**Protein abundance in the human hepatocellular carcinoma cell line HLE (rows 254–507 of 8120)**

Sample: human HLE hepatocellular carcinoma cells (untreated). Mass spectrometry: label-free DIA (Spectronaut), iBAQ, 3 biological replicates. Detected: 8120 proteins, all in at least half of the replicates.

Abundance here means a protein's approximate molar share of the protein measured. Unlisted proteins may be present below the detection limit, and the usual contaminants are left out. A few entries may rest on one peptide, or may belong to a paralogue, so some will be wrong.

RPS15: 0.064%; JPT2: 0.064%; CSTB: 0.063%; CCT5: 0.063%; CANX: 0.063%; RAB11A: 0.062%; RAB7A: 0.062%; CS: 0.062%; HINT1: 0.062%; ATIC: 0.061%; FLNC: 0.061%; ACLY: 0.061%; S100A11: 0.061%; TUFM: 0.061%; PSMA1: 0.06%; RPL18A: 0.06%; TPT1: 0.06%; MYL6: 0.06%; RANBP1: 0.06%; VCL: 0.06%; ACTG1: 0.059%; TMPO: 0.058%; MACROH2A1: 0.058%; CLTC: 0.057%; ANP32B: 0.057%; PTMS: 0.057%; TRIM28: 0.056%.
ATP5MG: 0.055%; BOLA2: 0.055%; PRDX5: 0.055%; DDX3X: 0.054%; UBA1: 0.054%; TXN: 0.054%; FASN: 0.054%; FAU: 0.053%; DPYSL2: 0.053%; PDCD5: 0.053%; PTBP1: 0.053%; KRT19: 0.053%; KRT7: 0.052%; UBE2L3: 0.052%; HSP90B2P: 0.052%; NUP205: 0.052%; HSPA4: 0.052%; PLA2G12B: 0.052%, seen in 2 of 3; KPNB1: 0.051%; HNRNPA3: 0.051%; SOD1: 0.051%; CAVIN1: 0.051%; ATP5PO: 0.051%; PGD: 0.05%; CACYBP: 0.05%; EIF2S3: 0.05%; PPP2R1A: 0.049%.
HSPB1: 0.049%; HNRNPL: 0.049%; XRCC5: 0.049%; ATP5ME: 0.048%; ACTN4: 0.048%; HMGB3: 0.048%; GANAB: 0.048%; PCBD1: 0.047%; SH3BGRL3: 0.047%; UBE2I: 0.047%; PSMA5: 0.046%; TALDO1: 0.046%; PRKCSH: 0.046%; RPS27: 0.046%; NEDD8: 0.045%; RBBP4: 0.045%; PRPS2: 0.045%; FLNB: 0.045%; CBX3: 0.045%; EIF4B: 0.045%; HNRNPF: 0.045%; FAM110D: 0.045%; CTSD: 0.045%; ILF3: 0.044%; PPA1: 0.044%; SEC22B: 0.044%; TXNDC5: 0.044%.
PLIN3: 0.043%; LSM3: 0.043%; EIF2S1: 0.043%; PDLIM1: 0.043%; FUBP1: 0.042%; SRSF6: 0.042%; KHDRBS1: 0.042%; SARNP: 0.042%; EIF4H: 0.042%; SERPINE1: 0.042%; ACAT1: 0.042%; GNG12: 0.041%; SRP14: 0.041%; RAP1B: 0.041%; RBMX: 0.041%; XPNPEP3: 0.041%; ARPC4: 0.04%; PKLR: 0.04%; MATR3: 0.04%; EIF4A3: 0.04%; MAT2A: 0.04%; NUDC: 0.04%; MYL6B: 0.04%; ETFB: 0.039%; SSBP1: 0.039%; APEX1: 0.039%; APRT: 0.039%.
NAP1L4: 0.039%; TXNDC17: 0.039%; GOT2: 0.039%; PSMD11: 0.039%; CORO1C: 0.039%; PFKP: 0.039%; SNRNP70: 0.038%; PDIA4: 0.038%; VAPA: 0.038%; YWHAH: 0.038%; CTTN: 0.038%; DDX21: 0.038%; EIF3F: 0.038%; DUT: 0.038%; PHGDH: 0.037%; MVP: 0.037%; MSN: 0.037%; PPME1: 0.037%; CDV3: 0.037%; ANXA11: 0.037%; DYNLL1: 0.036%; HPRT1: 0.036%; NUTF2: 0.036%; LMNB1: 0.036%; HSD17B10: 0.036%; H1-2: 0.036%; ESD: 0.036%.
ANP32A: 0.036%; ARPC3: 0.035%; EFTUD2: 0.035%; NME1: 0.035%; EIF3A: 0.035%; ITGB1: 0.035%; HNRNPAB: 0.034%; SERBP1: 0.034%; PSMA4: 0.034%; BANF1: 0.034%; CAPNS1: 0.034%; PRDX4: 0.034%; RARS1: 0.034%; RUVBL1: 0.034%; TMA7: 0.034%; EEF1A2: 0.034%; PSMC2: 0.033%; SRP9: 0.033%; PSMA6: 0.033%; RPN1: 0.033%; ACP1: 0.033%; RNH1: 0.033%; RUVBL2: 0.033%; PSMC5: 0.033%; PSMB2: 0.033%; GPI: 0.033%; GAGE13: 0.033%.
ILF2: 0.033%; RBPMS: 0.033%; TPM1: 0.033%; MAP4: 0.033%; DCTN2: 0.032%; ALYREF: 0.032%; HNRNPH3: 0.032%; SQOR: 0.032%; CNN2: 0.032%; AK2: 0.032%; MTHFD1: 0.032%; RCC1: 0.032%; PDAP1: 0.032%; SSR4: 0.032%; ELAVL1: 0.031%; GLRX3: 0.031%; SEPTIN2: 0.031%; PSMC3: 0.031%; CAPRIN1: 0.031%; SERPINH1: 0.031%; U2AF2: 0.031%; FKBP3: 0.031%; PLEC: 0.031%; CSE1L: 0.031%; HADHB: 0.031%; SF3B2: 0.031%; TPM3: 0.03%.
SNX3: 0.03%; EZR: 0.03%; PSME3: 0.03%; ERH: 0.03%; SNU13: 0.03%; HNRNPDL: 0.03%; PRMT1: 0.03%; LMNB2: 0.03%; ATP5PD: 0.03%; ATP1A1: 0.03%; PSMC6: 0.029%; ATP5MF: 0.029%; KHSRP: 0.029%; ZYX: 0.029%; DDT: 0.029%; DDX17: 0.029%; YWHAG: 0.029%; PPP2CB: 0.029%; DDOST: 0.029%; FEN1: 0.029%; STRAP: 0.029%; PAFAH1B2: 0.029%; UBE2D2: 0.029%; FKBP2: 0.029%; MCM5: 0.029%; RTCB: 0.029%; CNDP2: 0.029%.
PSMB1: 0.029%; ANXA6: 0.028%; ARCN1: 0.028%; EIF2S2: 0.028%; NSFL1C: 0.028%; SAR1A: 0.028%; EIF3G: 0.028%; UBE2K: 0.028%; TXNL1: 0.028%; CDC37: 0.028%; ACTR2: 0.028%; PSMB6: 0.028%; RBM14: 0.028%; ATP5F1C: 0.028%; CPNE1: 0.027%; PSMC1: 0.027%; SMS: 0.027%; UBE2M: 0.027%; UFM1: 0.027%; PSME1: 0.027%; TCEA1: 0.027%; EIF3B: 0.027%; SRM: 0.027%; ELOC: 0.027%; DHX9: 0.027%; COX4I1: 0.027%; RSU1: 0.027%.
AARS1: 0.027%; ABCE1: 0.027%; ARL3: 0.027%; CLNS1A: 0.027%; PSMC4: 0.027%; MCM7: 0.026%; RAB10: 0.026%; PSMA2: 0.026%; DYNLRB2: 0.026%; PGLS: 0.026%; CAV1: 0.026%.